Title: PI O-18:1_20:4

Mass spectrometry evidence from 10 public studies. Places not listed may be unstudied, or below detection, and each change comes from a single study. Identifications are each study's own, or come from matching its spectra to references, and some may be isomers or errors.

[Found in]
* 1771 cells (Canis lupus familiaris)  1 study
* 17CM98 cells (Canis lupus familiaris)  1 study
* Abram cells (Canis lupus familiaris)  1 study
* Angus cells (Canis lupus familiaris)  1 study
* Bliley cells (Canis lupus familiaris)  1 study
* CML10C2 cells (Canis lupus familiaris)  1 study
* CML6M cells (Canis lupus familiaris)  1 study
* CMT12 cells (Canis lupus familiaris)  1 study
* CMT27 cells (Canis lupus familiaris)  1 study
* CTAC cells (Canis lupus familiaris)  1 study
* Cindy-HSA cells (Canis lupus familiaris)  1 study
* D17 cells (Canis lupus familiaris)  1 study
* DH82 cells (Canis lupus familiaris)  1 study
* Den-HSA cells (Canis lupus familiaris)  1 study
* Gracie cells (Canis lupus familiaris)  1 study
* Jones cells (Canis lupus familiaris)  1 study
* McKinley cells (Canis lupus familiaris)  1 study
* Nike cells (Canis lupus familiaris)  1 study
* OS24 cells (Canis lupus familiaris)  1 study
* OSA8 cells (Canis lupus familiaris)  1 study
* PARKS cells (Canis lupus familiaris)  1 study
* SB cells (Canis lupus familiaris)  1 study
* STSA-1 cells (Canis lupus familiaris)  1 study
* Tyler1 cells (Canis lupus familiaris)  1 study
* Tyler2 cells (Canis lupus familiaris)  1 study
* Yamane cells (Canis lupus familiaris)  1 study
* skeletal muscle (Danio rerio)  1 study
* A549 cells (Homo sapiens)  1 study
* A549 cells (Homo sapiens with Rickettsia parkeri)  1 study
* left ventricle (Homo sapiens)  1 study
* MIA PaCa-2 cells (Homo sapiens)  1 study
* RCC4 cells (Homo sapiens)  1 study
* ear skin (Mus musculus)  1 study
* kidney (Mus musculus)  1 study
* liver (Mus musculus)  1 study
* lung airways (Mus musculus)  1 study
* bone marrow-derived macrophages (Mus musculus)  1 study
* blood plasma (Rattus norvegicus)  1 study

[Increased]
* house dust mite sensitization vs saline, filtered air, in microdissected lung airways of adult female BALB/c mice: 1.9-fold (n=8)

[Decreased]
* LPS plus IFNγ vs untreated, in bone marrow-derived macrophages from mice: 6.3-fold (n=4)
* Fads2 knockout vs wild type, in ear skin of 8-10 week old male C57BL/6J mice: 1.7-fold (n=3)
* Fads2 knockout vs wild type, in liver of 8-10 week old male C57BL/6J mice: 1.6-fold (n=3)